## Mus musculus Barrier-to-autointegration factor (Banf1) (entries 1 to 222 of 444)

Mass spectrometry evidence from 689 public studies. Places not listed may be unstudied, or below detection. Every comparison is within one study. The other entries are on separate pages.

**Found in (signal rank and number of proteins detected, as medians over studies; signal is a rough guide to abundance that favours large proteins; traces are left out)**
* pancreatic cancer cells; rank 84 of 7100 (1 study)
* oocytes and preimplantation embryos; rank 62 of 2600 (1 study)
* small cell lung cancer cells; rank 120 of 5700 (1 study)
* renal proximal tubule cells; rank 81 of 2000 (1 study)
* Hoxb8 progenitor cells; rank 130 of 4800 (1 study)
* E0771 cells; rank 140 of 6000 (1 study)
* forearm bone; rank 160 of 6400 (1 study)
* pelvis; rank 180 of 6100 (1 study)
* hematopoietic progenitor cells; rank 190 of 6600 (1 study)
* activated T cells; rank 120 of 2300 (1 study)
* cerebral microvessels; rank 120 of 2300 (1 study)
* bone marrow inflammatory monocytes; rank 210 of 6700 (1 study)
* C2C12 myoblasts; rank 110 of 1700 (1 study)
* Hepa 1-6 cells; rank 220 of 6100 (2 studies, 120 to 320)
* femur; rank 200 of 3700 (2 studies, 150 to 250)
* pancreatic epithelial cells; rank 250 of 5400 (1 study)
* cardiac outflow tract; rank 280 of 6200 (1 study)
* Hoxb8-derived neutrophils; rank 220 of 3900 (1 study)
* stomach; rank 320 of 8000 (2 studies, 300 to 350)
* mast cells; rank 310 of 6600 (1 study)
* calvaria; rank 260 of 4600 (1 study)
* CGR8 cells; rank 300 of 6000 (1 study)
* LSK hematopoietic stem and progenitor cells; rank 160 of 1500 (1 study)
* liver-recruited macrophages; rank 290 of 4600 (1 study)
* round spermatids; rank 340 of 6100 (2 studies, 79 to 600)
* small mesenteric artery; rank 140 of 1100 (1 study)
* intestinal organoids; rank 300 of 4600 (3 studies, 210 to 820)
* calvarial osteoblasts; rank 320 of 4800 (1 study)
* primary myoblasts; rank 320 of 5000 (2 studies, 260 to 390)
* thymus; rank 410 of 7800 (3 studies, 260 to 1700)
* MutuDC cells; rank 370 of 6400 (1 study)
* spleen T cells; rank 270 of 3300 (1 study)
* bone marrow stromal cells; rank 140 of 800 (1 study)
* Ba/F3 cells; rank 350 of 4900 (3 studies, 210 to 410)
* muscle stem cells; rank 380 of 5900 (2 studies, 260 to 500)
* spermatocytes; rank 440 of 7000 (1 study)
* Hoxb8-derived macrophages; rank 380 of 5100 (2 studies, 260 to 500)
* intestinal crypt (Paneth cell-enriched); rank 170 of 1000 (1 study)
* intestinal epithelial cells; rank 470 of 7300 (1 study)
* peritoneal macrophages; rank 460 of 6800 (1 study)
* blood progenitor cells; rank 510 of 8300 (1 study)
* mIMCD-3 cells; rank 410 of 5100 (2 studies, 190 to 630)
* embryonic stem cells; rank 410 of 4900 (24 studies, middle half 280 to 730)
* AML cells; rank 440 of 5600 (1 study)
* pre-B cells; rank 320 of 3000 (2 studies, 86 to 560)
* gonadal white adipocytes; rank 520 of 7600 (1 study)
* jejunum; rank 400 of 4500 (4 studies, 180 to 640)
* ovary; rank 510 of 6900 (2 studies, 400 to 620)
* embryonic fibroblasts; rank 460 of 5500 (25 studies, middle half 300 to 1300)
* kidney glomerulus; rank 620 of 8800 (1 study)
* 3T3-L1 adipocytes; rank 360 of 3000 (1 study)
* CD4+ T cells; rank 540 of 6100 (9 studies, middle half 300 to 1600)
* intestinal dendritic cells; rank 170 of 580 (1 study)
* flexor digitorum brevis muscle; rank 280 of 1700 (1 study)
* cortical neurons; rank 510 of 5200 (8 studies, middle half 390 to 1100)
* RAW264.7 cells; rank 500 of 4900 (5 studies, 260 to 1400)
* intestine; rank 560 of 6000 (4 studies, 81 to 1900)
* fetal liver HSPCs; rank 450 of 3800 (1 study)
* soleus muscle; rank 480 of 4200 (5 studies, 250 to 1200)
* γδT17 cells; rank 600 of 6100 (1 study)
* retinal progenitor cells; rank 530 of 4700 (1 study)
* bone marrow pro/pre-B cells; rank 500 of 4200 (1 study)
* pluripotent stem cells; rank 660 of 7000 (1 study)
* granulosa cells; rank 450 of 3200 (1 study)
* middle cerebral artery; rank 260 of 1100 (1 study)
* BV-2 cells; rank 630 of 6100 (4 studies, 490 to 2000)
* neural progenitor cells; rank 550 of 4600 (2 studies, 220 to 880)
* Neuro-2a cells; rank 580 of 5200 (4 studies, 300 to 2700)
* forepaw; rank 480 of 3500 (1 study)
* bEnd.3 cells; rank 600 of 5300 (2 studies, 380 to 820)
* prostate; rank 460 of 3100 (2 studies, 430 to 490)
* peritoneal mast cells; rank 570 of 4700 (1 study)
* cortical GFP-negative cells; rank 570 of 4700 (1 study)
* C2C12 myotubes; rank 520 of 3800 (3 studies, 250 to 860)
* quadriceps muscle; rank 470 of 3100 (3 studies, 390 to 890)
* BMA3.1A7 cells; rank 630 of 5500 (1 study)
* lung fibroblasts; rank 720 of 7100 (1 study)
* CD8+ T cells; rank 690 of 6500 (15 studies, middle half 470 to 1100)
* gastrocnemius muscle; rank 480 of 3100 (6 studies, 360 to 910)
* embryonic cerebral cortex; rank 680 of 6200 (2 studies, 470 to 900)
* preosteoclasts; rank 650 of 5600 (1 study)
* natural killer cells; rank 600 of 4600 (2 studies, 340 to 870)
* somites; rank 800 of 7500 (1 study)
* AML12 cells; rank 590 of 4100 (3 studies, 190 to 630)
* aorta; rank 490 of 2800 (6 studies, 350 to 760)
* N9 microglia; rank 740 of 6300 (1 study)
* intestinal crypts; rank 570 of 3800 (2 studies, 230 to 920)
* preCFU-E bone marrow progenitors; rank 640 of 4400 (1 study)
* bone marrow neutrophils; rank 590 of 3700 (2 studies, 380 to 800)
* pancreatic islets; rank 740 of 5700 (4 studies, 400 to 1100)
* immortalized bone marrow-derived macrophages; rank 650 of 4400 (5 studies, 110 to 1100)
* neocortex; rank 710 of 5100 (1 study)
* anterior presomitic mesoderm; rank 860 of 7500 (1 study)
* pericytes; rank 710 of 5000 (1 study)
* bone marrow; rank 510 of 2600 (4 studies, 310 to 1300)
* Renca cells; rank 310 of 920 (1 study)
* Pfa1 embryonic fibroblasts; rank 450 of 1900 (1 study)
* epididymal white adipose tissue; rank 770 of 5500 (4 studies, 740 to 2000)
* small intestine; rank 880 of 6900 (1 study)
* glomeruli; rank 1000 of 9700 (1 study)
* posterior presomitic mesoderm; rank 920 of 7400 (1 study)
* Paneth cells; rank 730 of 4600 (1 study)
* tendon; rank 580 of 3000 (2 studies, 500 to 670)
* testis; rank 840 of 5900 (7 studies, 340 to 1800)
* activated splenocytes; rank 780 of 5000 (1 study)
* 2-cell embryo; rank 520 of 2200 (1 study)
* intestinal villus; rank 360 of 1000 (1 study)
* NIH-3T3 cells; rank 780 of 4900 (7 studies, 430 to 2100)
* mammary tumor cells; rank 590 of 2800 (2 studies, 440 to 740)
* MIN6 cells; rank 850 of 5600 (2 studies, 390 to 1300)
* muscle-tendon junction; rank 660 of 3400 (1 study)
* cytotoxic T cells; rank 920 of 6600 (5 studies, 370 to 1200)
* gonadal white adipose tissue; rank 370 of 1000 (1 study)
* mixed forebrain culture; rank 670 of 3300 (1 study)
* spermatogonia; rank 890 of 5900 (2 studies, 840 to 940)
* Paneth cells (Mus musculus with Salmonella enterica); rank 790 of 4600 (1 study)
* MC3T3 cells; rank 260 of 480 (1 study)
* peritoneal exudate cells; rank 810 of 4700 (1 study)
* LM3 cells; rank 900 of 5800 (1 study)
* ileum; rank 470 of 1600 (3 studies, 280 to 990)
* pancreas; rank 1000 of 7400 (2 studies, 650 to 1400)
* head; rank 910 of 5800 (1 study)
* spleen; rank 930 of 6100 (11 studies, middle half 400 to 1300)
* NCU10K cells; rank 720 of 3600 (1 study)
* skeletal muscle endothelial cells; rank 340 of 810 (1 study)
* seminal vesicle; rank 290 of 560 (1 study)
* skeletal muscle; rank 710 of 3500 (12 studies, middle half 340 to 1200)
* preMegE bone marrow progenitors; rank 790 of 4200 (1 study)
* cortical cultures (Mus musculus with Human alphaherpesvirus 1); rank 780 of 4100 (1 study)
* neural stem cells; rank 740 of 3600 (4 studies, 490 to 3600)
* brain endothelial cells; rank 820 of 4300 (5 studies, 530 to 1300)
* cecum; rank 820 of 4200 (1 study)
* pancreatic beta cells; rank 650 of 2700 (2 studies, 230 to 1100)
* heart endothelial cells; rank 360 of 820 (1 study)
* reprogrammed hepatocytes; rank 790 of 3800 (1 study)
* C2C12 cells; rank 1000 of 6100 (2 studies, 460 to 1600)
* cerebellum; rank 810 of 3600 (11 studies, middle half 610 to 1400)
* T cells; rank 1000 of 6100 (3 studies, 380 to 2200)
* brown adipose tissue; rank 950 of 5000 (8 studies, middle half 840 to 2900)
* GT1-7 cells; rank 820 of 3700 (1 study)
* tibialis anterior muscle; rank 590 of 1900 (4 studies, 330 to 960)
* lung; rank 970 of 5000 (15 studies, middle half 730 to 1900)
* activated B cells; rank 1200 of 7800 (2 studies, 690 to 1700)
* back skin; rank 830 of 3600 (1 study)
* blood basophils; rank 840 of 3700 (1 study)
* intestinal smooth muscle; rank 430 of 960 (1 study)
* full-grown oocytes; rank 790 of 3200 (2 studies, 610 to 970)
* MII oocytes; rank 680 of 2300 (1 study)
* J774A.1 cells (Mus musculus with Mycobacterium smegmatis); rank 300 of 430 (1 study)
* 1-cell embryo; rank 720 of 2500 (1 study)
* distal colon; rank 1100 of 6000 (1 study)
* colon; rank 840 of 3300 (10 studies, middle half 710 to 1800)
* hepatocytes; rank 1200 of 6600 (3 studies, 270 to 3900)
* mini-oocytes; rank 1100 of 6000 (1 study)
* proximal colon; rank 1100 of 5900 (1 study)
* glomerulus; rank 970 of 4200 (5 studies, 210 to 1700)
* macrophages; rank 1100 of 5500 (2 studies, 980 to 1200)
* cortical cultures; rank 770 of 2700 (2 studies, 550 to 1000)
* iKras PDAC cells; rank 1100 of 5100 (1 study)
* colon epithelium (Mus musculus with Citrobacter rodentium); rank 1200 of 6300 (1 study)
* bone marrow-derived macrophages; rank 900 of 3600 (11 studies, middle half 850 to 1300)
* microglia; rank 1100 of 5600 (8 studies, middle half 730 to 1500)
* gastruloids; rank 1100 of 5000 (1 study)
* extensor digitorum longus muscle; rank 890 of 3400 (2 studies, 320 to 1500)
* KPK cells; rank 930 of 3700 (1 study)
* sublingual gland; rank 960 of 3900 (1 study)
* splenic CD4+ T cells; rank 630 of 1700 (1 study)
* triceps brachii muscle; rank 710 of 2000 (1 study)
* hippocampal neurons; rank 1400 of 8000 (1 study)
* Pfa1 cells; rank 1000 of 4100 (1 study)
* ileum (Mus musculus with Schistosoma mansoni); rank 520 of 1100 (1 study)
* synovial fluid; rank 710 of 2000 (1 study)
* alveolar macrophages; rank 1000 of 4000 (1 study)
* lung endothelial cells; rank 480 of 900 (1 study)
* blood plasma; rank 660 of 1700 (2 studies, 650 to 670)
* lung neutrophils; rank 1000 of 3800 (1 study)
* skin fibroblasts; rank 1200 of 5400 (1 study)
* bone marrow-derived macrophages (Mus musculus with Mycobacterium avium); rank 760 of 2100 (1 study)
* paw skin; rank 1400 of 6900 (2 studies, 1300 to 1500)
* dentate gyrus granule cell layer; rank 1000 of 3700 (1 study)
* cerebral cortex; rank 1300 of 6300 (11 studies, middle half 860 to 2300)
* oocytes; rank 760 of 2000 (3 studies, 200 to 2700)
* monocytic MDSCs; rank 730 of 1900 (1 study)
* cortical neurons (Mus musculus with West Nile virus); rank 1200 of 4800 (1 study)
* hypothalamus; rank 1300 of 6300 (5 studies, 900 to 2300)
* kidney medullary cells; rank 1100 of 4200 (1 study)
* muscle satellite cells; rank 900 of 2700 (1 study)
* colon absorptive progenitor cells; rank 710 of 1600 (1 study)
* cortico-hippocampal neurons; rank 1100 of 3800 (1 study)
* lung tumor; rank 1200 of 5000 (2 studies, 830 to 1700)
* osteoclasts; rank 1000 of 3400 (1 study)
* embryo; rank 1300 of 5400 (2 studies, 660 to 2000)
* bone marrow-derived dendritic cells; rank 960 of 2900 (2 studies, 720 to 1200)
* spinal cord macrophages; rank 1600 of 8400 (1 study)
* bone marrow monocytes; rank 1100 of 4100 (1 study)
* colon enterocytes; rank 700 of 1500 (1 study)
* left ventricle; rank 1300 of 4800 (5 studies, 620 to 2500)
* right ventricle; rank 1300 of 4900 (3 studies, 630 to 1900)
* spinal cord stem cell cultures; rank 1600 of 7700 (1 study)
* sperm; rank 1200 of 4200 (3 studies, 910 to 2700)
* cardiomyocytes; rank 1400 of 5500 (3 studies, 720 to 1600)
* colon tuft cells; rank 550 of 830 (1 study)
* submandibular gland; rank 1200 of 3900 (1 study)
* muscle; rank 1100 of 3500 (2 studies, 960 to 1300)
* LLC cells; rank 1400 of 5500 (1 study)
* MH22a cells; rank 1600 of 6300 (1 study)
* colon crypt stem cells; rank 790 of 1600 (1 study)
* heart infarct border zone; rank 1100 of 2900 (1 study)
* lens; rank 1100 of 3200 (1 study)
* splenic red pulp macrophages; rank 1600 of 6400 (1 study)
* RAW264.7 cells (Mus musculus with Streptococcus suis); rank 1100 of 2800 (1 study)
* neuroblastoma tumor; rank 1900 of 8200 (2 studies, 510 to 3200)
* fibroblasts; rank 1600 of 6400 (2 studies, 490 to 2800)
* Y1 cells; rank 1200 of 3400 (1 study)
* hippocampus; rank 1500 of 4900 (25 studies, middle half 1200 to 2000)
* cortex; rank 1300 of 4200 (1 study)
* heart; rank 1300 of 3800 (28 studies, middle half 1100 to 1500)
* cochlea; rank 810 of 1500 (1 study)
* forebrain; rank 1800 of 7600 (1 study)
* colon secretory progenitor cells; rank 720 of 1100 (1 study)
* cancer-associated fibroblasts; rank 1600 of 5500 (1 study)
* glomerular endothelial cells; rank 1400 of 4000 (1 study)